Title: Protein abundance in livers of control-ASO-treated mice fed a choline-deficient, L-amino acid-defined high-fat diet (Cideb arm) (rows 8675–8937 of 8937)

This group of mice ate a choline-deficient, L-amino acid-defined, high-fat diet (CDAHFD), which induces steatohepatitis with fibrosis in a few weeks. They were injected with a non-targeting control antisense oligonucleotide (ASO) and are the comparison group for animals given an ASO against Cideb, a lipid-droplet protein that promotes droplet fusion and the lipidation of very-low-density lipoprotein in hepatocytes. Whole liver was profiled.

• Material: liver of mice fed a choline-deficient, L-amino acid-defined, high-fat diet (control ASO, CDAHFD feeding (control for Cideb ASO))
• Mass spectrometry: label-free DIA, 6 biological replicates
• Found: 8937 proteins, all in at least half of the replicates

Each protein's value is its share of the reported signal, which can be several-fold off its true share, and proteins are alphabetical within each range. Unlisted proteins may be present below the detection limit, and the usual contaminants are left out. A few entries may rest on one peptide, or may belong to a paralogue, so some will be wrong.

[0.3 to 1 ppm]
• Actn3
• Arhgef10
• Arl5a
• Atf2
• Atg4c
• Bbx
• Ccdc88a
• Cep120
• Cep85l
• Chek2
• Cpb1
• Crmp1
• Dpy19l3
• Eif2ak1
• Entpd7
• Fam117b
• Fbxo33
• Flt1
• Gng11
• Gpsm1
• Hlx
• Ifngr1
• Iftap
• Ighv7-4
• Ing3
• Ip6k2
• Katnip
• Kntc1
• Lig4
• Lin54
• Mcts2
• Mindy4
• Mtf1
• Mtnap1
• Mysm1
• Ncam2
• Nfatc2
• Nusap1
• Osbpl7
• Pcdh7
• Pcsk1n
• Prob1
• Ptpn14
• Rhoj
• Slc36a4
• Smad9
• Smim11
• Snx19
• Sorl1
• St6galnac6
• Tab3
• Tasor2
• Tceanc2
• Tmem267
• Tnks
• Vil1
• Zbtb40
• Zcchc4
• Znf143
• Znf263
• Znf467
• Znf668

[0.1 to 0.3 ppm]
• Acap3
• Adam8
• Adamtsl2
• Adcy7
• Aig1
• Ankrd26
• Apobec3
• Asb8
• Ash1l
• Atf3
• Avpi1
• B4galt3
• Bahd1
• Bclaf3
• Brms1
• Brms1l
• Cbln1/Cbln2
• Cbx6
• Ccdc102a
• Ccdc9b
• Cd22
• Cd248
• Cd300lb
• Cdkn1c
• Cela2a
• Cenpc
• Cep55
• Cfap97
• Cgas
• Chek1
• Clasrp
• Clcn6
• Clec4a
• Clic3
• Cop1
• Cpeb3
• Cpm
• Ddr2
• Dgke
• Dmpk
• Dtx4
• E2f2/E2f3
• Efna1
• Eme2
• Esco1
• Exoc3l4
• Extl1
• Fam219a
• Fbxo11
• Fbxw4
• Frat1
• Fry
• Galnt10
• Gipc3
• Gpatch2l
• Gpatch3
• Gpr108
• Grap2
• Gtdc1
• Helq
• Hic1
• Hipk3
• Hpdl
• Ice1
• Ift81
• Ighv1-62-1
• Igkv16-104
• Igkv5-43
• Igkv8-27
• Incenp
• Inpp5e
• Kcp
• Kctd5
• Kif20a
• Kifc5b
• Klf15
• Lama3
• Lcmt2
• Leprotl1
• Lpar6
• Lrmda
• Lrp10
• Lsm11
• Ltbp2
• Ly96
• Marchf7
• Mast2
• Mdm1
• Mdm4
• Mkrn2os
• Mllt6
• Nav1
• Nme4
• Ntn3
• Nupr1
• Nus1
• Pcgf6
• Peds1
• Phlda3
• Pik3cg
• Pim3
• Pknox1
• Plscr4
• Podn
• Ppp2r3c
• Prickle3
• Pwwp2a
• Q3TTL0 Uncharacterized protein C3orf38 homolog
• Q8K2W9 Uncharacterized protein C14orf93 homolog
• Q9D7E4 UPF0449 protein C19orf25 homolog
• Rcor3
• Resf1
• Ripor3
• Rora/Rorb/Rorc
• Rrad
• Rubcn
• Samsn1
• Sap30l
• Senp2
• Serf2
• Setmar
• Sgk1
• Slamf1
• Slamf7
• Slc16a10
• Slc29a3
• Slc2a6
• Slc39a1
• Slc39a8
• Slco3a1
• Snx20
• Sp2
• Spop
• Srd5a3
• St3gal6
• Strada
• Stxbp4
• Sufu
• Suv39h1
• Swt1
• Tbc1d2
• Tcf12
• Tcf3/Tcf4/Tcf12
• Tent4a
• Thap4
• Thrb
• Tmem47
• Tmem51
• Tmem94
• Togaram1
• Traf4
• Trak2
• Tspan2
• Txndc16
• Ube2t
• Ubn2
• Ubtd2
• Wdr54
• Wdr90
• Wsb2
• Yipf2
• Zbtb14
• Zc3h10
• Zc3h8
• Zfp646
• Zfp729a
• Zfp951
• Zkscan7
• Zmat3
• Znf146
• Znf280d
• Znf414
• Znf48
• Znf750

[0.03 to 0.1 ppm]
• Bnc2
• Ccdc69
• Cdca3
• Dpf3
• Dync2i1
• Eurl
• Gpbp1l1
• Ing2
• Mnt
• Nek8
• Neu2
• Nrif1/Nrif2
• Ptpn18
• Rbm20
• Scrn1
• Smim19
• Spice1
• Stk40
• Zfand2a
• Zfp180
• Zfp41
• Zfp82/Zfp14
• Zfp960
• Zfp971
• Znf532

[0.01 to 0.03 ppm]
• Slc19a2
• Znf182/Znf12/Zfp1